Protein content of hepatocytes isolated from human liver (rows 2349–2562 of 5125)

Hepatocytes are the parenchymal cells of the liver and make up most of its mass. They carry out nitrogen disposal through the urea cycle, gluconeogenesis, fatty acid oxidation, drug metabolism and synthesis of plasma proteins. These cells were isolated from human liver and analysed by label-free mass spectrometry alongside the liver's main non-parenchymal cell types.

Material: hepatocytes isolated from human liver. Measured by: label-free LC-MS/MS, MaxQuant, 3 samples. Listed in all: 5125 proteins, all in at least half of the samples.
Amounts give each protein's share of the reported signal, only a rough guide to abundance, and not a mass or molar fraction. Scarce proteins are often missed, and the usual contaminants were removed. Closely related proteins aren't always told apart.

GART (Trifunctional purine biosynthetic protein adenosine-3): 15 ppm; PLSCR1 (Phospholipid scramblase 1): 15 ppm; HCFC1 (Host cell factor 1): 15 ppm; TMEM30A (Cell cycle control protein 50A): 15 ppm; SRP19 (Signal recognition particle 19 kDa protein): 15 ppm; NOC2L (Nucleolar complex protein 2 homolog): 15 ppm; UBE2D3/UBE2D2 (Ubiquitin-conjugating enzyme E2 D3): 15 ppm; SBF1 (Myotubularin-related protein 5): 15 ppm; MYO7A (Unconventional myosin-VIIa): 15 ppm; HEBP2 (Heme-binding protein 2): 15 ppm.
PLOD1 (Procollagen-lysine,2-oxoglutarate 5-dioxygenase 1): 15 ppm; TWF1 (Twinfilin-1): 15 ppm; SHFL (Shiftless antiviral inhibitor of ribosomal frameshifting protein): 15 ppm; DNAJB2 (DnaJ homolog subfamily B member 2): 15 ppm; IGLC2/IGLC3/IGLL5/… (Immunoglobulin lambda constant 2): 15 ppm; FGGY (FGGY carbohydrate kinase domain-containing protein): 15 ppm; LPIN2 (Phosphatidate phosphatase LPIN2): 15 ppm; ABHD3 (Phospholipase ABHD3): 15 ppm; LIMA1 (LIM domain and actin-binding protein 1): 15 ppm; RMND1 (Required for meiotic nuclear division protein 1 homolog): 15 ppm.
SLC25A17 (Peroxisomal membrane protein PMP34): 15 ppm; TOLLIP (Toll-interacting protein): 15 ppm; SEH1L (Nucleoporin SEH1): 15 ppm; ACOT8 (Acyl-coenzyme A thioesterase 8): 15 ppm; MYORG (Myogenesis-regulating glycosidase): 15 ppm; ABCF3 (ATP-binding cassette sub-family F member 3): 15 ppm; ERC1 (ELKS/Rab6-interacting/CAST family member 1): 15 ppm; SLC35E1 (Solute carrier family 35 member E1): 15 ppm; INSR (Insulin receptor): 15 ppm; COBL (Protein cordon-bleu): 15 ppm.
COL6A2 (Collagen alpha-2(VI) chain): 15 ppm; DPYSL2 (Dihydropyrimidinase-related protein 2): 15 ppm; PRKCA (Protein kinase C alpha type): 15 ppm; SELENOK (Selenoprotein K): 15 ppm; RBM15 (RNA-binding protein 15): 15 ppm; B4GALT1 (Beta-1,4-galactosyltransferase 1): 15 ppm; IGSF8 (Immunoglobulin superfamily member 8): 15 ppm; SPNS1 (Protein spinster homolog 1): 15 ppm; RRP1 (Ribosomal RNA processing protein 1 homolog A): 14 ppm; PRPF3 (U4/U6 small nuclear ribonucleoprotein Prp3): 14 ppm.
PLRG1 (Pleiotropic regulator 1): 14 ppm; VPS13C (Intermembrane lipid transfer protein VPS13C): 14 ppm; WDR36 (WD repeat-containing protein 36): 14 ppm; OXSM (3-oxoacyl-[acyl-carrier-protein] synthase, mitochondrial): 14 ppm; RRAGA/RRAGB (Ras-related GTP-binding protein A): 14 ppm; TRIP6 (Thyroid receptor-interacting protein 6): 14 ppm; DENND1A (DENN domain-containing protein 1A): 14 ppm; SRI (Sorcin): 14 ppm; SNX3 (Sorting nexin-3): 14 ppm; MTAP (S-methyl-5'-thioadenosine phosphorylase): 14 ppm.
TOR1A (Torsin-1A): 14 ppm; PRMT1 (Protein arginine N-methyltransferase 1): 14 ppm; YIPF5 (Protein YIPF5): 14 ppm; HSP90AB2P (Putative heat shock protein HSP 90-beta 2): 14 ppm; RALBP1 (RalA-binding protein 1): 14 ppm; ATP6V1B2 (V-type proton ATPase subunit B, brain isoform): 14 ppm; MRPS27 (Small ribosomal subunit protein mS27): 14 ppm; RBM25 (RNA-binding protein 25): 14 ppm; MAPK14 (Mitogen-activated protein kinase 14): 14 ppm; PLXNB1 (Plexin-B1): 14 ppm.
SORL1 (Sortilin-related receptor): 14 ppm; FADS2 (Acyl-CoA 6-desaturase): 14 ppm; XYLB (Xylulose kinase): 14 ppm; NAPG (Gamma-soluble NSF attachment protein): 14 ppm; YIPF3 (Protein YIPF3): 14 ppm; PPP2R2A (Serine/threonine-protein phosphatase 2A 55 kDa regulatory subunit B alpha isoform): 14 ppm; DCPS (m7GpppX diphosphatase): 14 ppm; IYD (Iodotyrosine deiodinase 1): 14 ppm; TMEM141 (Transmembrane protein 141): 14 ppm; CHERP (Calcium homeostasis endoplasmic reticulum protein): 14 ppm.
ARPC3 (Actin-related protein 2/3 complex subunit 3): 14 ppm; RAC1 (Ras-related C3 botulinum toxin substrate 1): 14 ppm; PRODH (Proline dehydrogenase 1, mitochondrial): 14 ppm; MRPL11 (Large ribosomal subunit protein uL11m): 14 ppm; SH3BGRL2 (SH3 domain-binding glutamic acid-rich-like protein 2): 14 ppm; UROD (Uroporphyrinogen decarboxylase): 14 ppm; FN3K (Fructosamine-3-kinase): 14 ppm; TCEA3 (Transcription elongation factor A protein 3): 14 ppm; NUP214 (Nuclear pore complex protein Nup214): 14 ppm; YTHDF2 (YTH domain-containing family protein 2): 14 ppm.
ACTL6A (Actin-like protein 6A): 14 ppm; TMEM11 (Transmembrane protein 11, mitochondrial): 14 ppm; C19orf12 (Protein C19orf12): 14 ppm; NSUN2 (RNA cytosine C(5)-methyltransferase NSUN2): 14 ppm; RPA1 (Replication protein A 70 kDa DNA-binding subunit): 14 ppm; FYCO1 (FYVE and coiled-coil domain-containing protein 1): 14 ppm; LARP7 (La-related protein 7): 14 ppm; BRIX1 (Ribosome biogenesis protein BRX1 homolog): 14 ppm; EPS15 (Epidermal growth factor receptor substrate 15): 14 ppm; USP10 (Ubiquitin carboxyl-terminal hydrolase 10): 14 ppm.
PPP3CB (Serine/threonine-protein phosphatase 2B catalytic subunit beta isoform): 14 ppm; SORBS3 (Vinexin): 14 ppm; MRPS25 (Small ribosomal subunit protein mS25): 14 ppm; FXN (Frataxin, mitochondrial): 14 ppm; PALMD (Palmdelphin): 14 ppm; VAMP8 (Vesicle-associated membrane protein 8): 14 ppm; GK/GK3 (Glycerol kinase): 14 ppm; CHP1 (Calcineurin B homologous protein 1): 14 ppm; PITPNA (Phosphatidylinositol transfer protein alpha isoform): 14 ppm; CPN2 (Carboxypeptidase N subunit 2): 14 ppm.
AFMID (Kynurenine formamidase): 14 ppm; STX4 (Syntaxin-4): 14 ppm; SLC26A1 (Sulfate anion transporter 1): 13 ppm; DGLUCY (D-glutamate cyclase, mitochondrial): 13 ppm; CSRP1 (Cysteine and glycine-rich protein 1): 13 ppm; PEX13 (Peroxisomal membrane protein PEX13): 13 ppm; ELOB (Elongin-B): 13 ppm; NENF (Neudesin): 13 ppm; RAB4A (Ras-related protein Rab-4A): 13 ppm; DERL2 (Derlin-2): 13 ppm.
LANCL2 (LanC-like protein 2): 13 ppm; TMEM192 (Transmembrane protein 192): 13 ppm; PDSS2 (All trans-polyprenyl-diphosphate synthase PDSS2): 13 ppm; RIPK1 (Receptor-interacting serine/threonine-protein kinase 1): 13 ppm; GBA1 (Lysosomal acid glucosylceramidase): 13 ppm; ARPC5L (Actin-related protein 2/3 complex subunit 5-like protein): 13 ppm; ATP6V1G1 (V-type proton ATPase subunit G 1): 13 ppm; ABHD2 (Monoacylglycerol lipase ABHD2): 13 ppm; SHROOM1 (Protein Shroom1): 13 ppm; PYCR3 (Pyrroline-5-carboxylate reductase 3): 13 ppm.
MSRB2 (Methionine-R-sulfoxide reductase B2, mitochondrial): 13 ppm; TBL1XR1 (F-box-like/WD repeat-containing protein TBL1XR1): 13 ppm; DDC (Aromatic-L-amino-acid decarboxylase): 13 ppm; TWF2 (Twinfilin-2): 13 ppm; SSRP1 (FACT complex subunit SSRP1): 13 ppm; TOP2B (DNA topoisomerase 2-beta): 13 ppm; CPSF3 (Cleavage and polyadenylation specificity factor subunit 3): 13 ppm; SMARCA2 (SWI/SNF-related matrix-associated actin-dependent regulator of chromatin subfamily A member 2): 13 ppm; CD151 (CD151 antigen): 13 ppm; PITPNB (Phosphatidylinositol transfer protein beta isoform): 13 ppm.
ADAM10 (Disintegrin and metalloproteinase domain-containing protein 10): 13 ppm; PPM1A (Protein phosphatase 1A): 13 ppm; TBC1D9B (TBC1 domain family member 9B): 13 ppm; SCRN2 (Secernin-2): 13 ppm; SRRM1 (Serine/arginine repetitive matrix protein 1): 13 ppm; COA6 (Cytochrome c oxidase assembly factor 6 homolog): 13 ppm; MMGT1 (ER membrane protein complex subunit 5): 13 ppm; PRPS2 (Ribose-phosphate pyrophosphokinase 2): 13 ppm; FAM83H (Protein FAM83H): 13 ppm; SYTL4 (Synaptotagmin-like protein 4): 13 ppm.
CC2D1A (Coiled-coil and C2 domain-containing protein 1A): 13 ppm; SPATA20 (Spermatogenesis-associated protein 20): 13 ppm; UQCRH/UQCRHL (Cytochrome b-c1 complex subunit 6, mitochondrial): 13 ppm; PTPN1 (Tyrosine-protein phosphatase non-receptor type 1): 13 ppm; GFUS (GDP-L-fucose synthase): 13 ppm; RAB33B (Ras-related protein Rab-33B): 13 ppm; TSTD1 (Thiosulfate:glutathione sulfurtransferase): 13 ppm; KRAS (GTPase KRas): 13 ppm; WASHC5 (WASH complex subunit 5): 13 ppm; NUP50 (Nuclear pore complex protein Nup50): 13 ppm.
RANGAP1 (Ran GTPase-activating protein 1): 13 ppm; PRPSAP1 (Phosphoribosyl pyrophosphate synthase-associated protein 1): 13 ppm; NCSTN (Nicastrin): 13 ppm; IGHM (Immunoglobulin heavy constant mu): 13 ppm; GNAI3 (Guanine nucleotide-binding protein G(i) subunit alpha-3): 13 ppm; RFTN1 (Raftlin): 13 ppm; SNX1 (Sorting nexin-1): 13 ppm; NOL6 (Nucleolar protein 6): 13 ppm; SKIC3 (Superkiller complex protein 3): 13 ppm; SKIC8 (Superkiller complex protein 8): 13 ppm.
ABCE1 (ATP-binding cassette sub-family E member 1): 13 ppm; CROT (Peroxisomal carnitine O-octanoyltransferase): 13 ppm; MAP2K1 (Dual specificity mitogen-activated protein kinase kinase 1): 13 ppm; MRPL49 (Large ribosomal subunit protein mL49): 13 ppm; POLDIP3 (Polymerase delta-interacting protein 3): 13 ppm; ABHD15 (Protein ABHD15): 13 ppm; MRPS30 (Large ribosomal subunit protein mL65): 13 ppm; DPY19L1 (Protein C-mannosyl-transferase DPY19L1): 13 ppm; POLR2A (DNA-directed RNA polymerase II subunit RPB1): 13 ppm; COX15 (Heme A synthase COX15): 13 ppm.
ENPEP (Glutamyl aminopeptidase): 12 ppm; CHTOP (Chromatin target of PRMT1 protein): 12 ppm; DDX54 (ATP-dependent RNA helicase DDX54): 12 ppm; STRIP1 (Striatin-interacting protein 1): 12 ppm; PAIP1 (Polyadenylate-binding protein-interacting protein 1): 12 ppm; COX11 (Cytochrome c oxidase assembly protein COX11, mitochondrial): 12 ppm; HTT (Huntingtin): 12 ppm; GCKR (Glucokinase regulatory protein): 12 ppm; COQ7 (NADPH-dependent 3-demethoxyubiquinone 3-hydroxylase, mitochondrial): 12 ppm; PXMP4 (Peroxisomal membrane protein 4): 12 ppm.
MRPL44 (Large ribosomal subunit protein mL44): 12 ppm; PEX12 (Peroxisome assembly protein 12): 12 ppm; NUP153 (Nuclear pore complex protein Nup153): 12 ppm; MDN1 (Midasin): 12 ppm; BCAT2 (Branched-chain-amino-acid aminotransferase, mitochondrial): 12 ppm; DDX42 (ATP-dependent RNA helicase DDX42): 12 ppm; SULT1B1 (Sulfotransferase 1B1): 12 ppm; UMPS (Uridine 5'-monophosphate synthase): 12 ppm; IPO9 (Importin-9): 12 ppm; EMC2 (ER membrane protein complex subunit 2): 12 ppm.
BBOX1 (Gamma-butyrobetaine dioxygenase): 12 ppm; SF3A2 (Splicing factor 3A subunit 2): 12 ppm; TUBB8 (Tubulin beta-8 chain): 12 ppm; PEX5 (Peroxisomal targeting signal 1 receptor): 12 ppm; MRPS14 (Small ribosomal subunit protein uS14m): 12 ppm; MRPS6 (Small ribosomal subunit protein bS6m): 12 ppm; HMGB3 (High mobility group protein B3): 12 ppm; MAPRE2 (Microtubule-associated protein RP/EB family member 2): 12 ppm; TXNRD1 (Thioredoxin reductase 1, cytoplasmic): 12 ppm; TIMM8A (Mitochondrial import inner membrane translocase subunit Tim8 A): 12 ppm.
FAM234A (Protein FAM234A): 12 ppm; PRPF40A (Pre-mRNA-processing factor 40 homolog A): 12 ppm; FBLL1 (RNA 2'-O-methyltransferase FBLL1): 12 ppm; CLCN7 (H(+)/Cl(-) exchange transporter 7): 12 ppm; LANCL1 (Glutathione S-transferase LANCL1): 12 ppm; RAB5IF/TGIF2 (GEL complex subunit OPTI): 12 ppm; GXYLT1 (Glucoside xylosyltransferase 1): 12 ppm; CHMP2A (Charged multivesicular body protein 2a): 12 ppm; ARSA (Arylsulfatase A): 12 ppm; HSPG2 (Basement membrane-specific heparan sulfate proteoglycan core protein): 12 ppm.
CRELD2 (Protein disulfide isomerase CRELD2): 12 ppm; RAB12 (Ras-related protein Rab-12): 12 ppm; MT-ND3 (NADH-ubiquinone oxidoreductase chain 3): 12 ppm; MRPS28 (Small ribosomal subunit protein bS1m): 12 ppm.